# Macaca fascicularis MAIP1 (Matrix AAA peptidase interacting protein 1)

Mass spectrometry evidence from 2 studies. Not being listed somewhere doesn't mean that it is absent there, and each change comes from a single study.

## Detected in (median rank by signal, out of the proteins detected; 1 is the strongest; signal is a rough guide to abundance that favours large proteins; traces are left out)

* liver; #2200 of 4300 (1 study)
* cerebral cortex; #3500 of 5300 (1 study)
* spinal cord; #3500 of 5200 (1 study)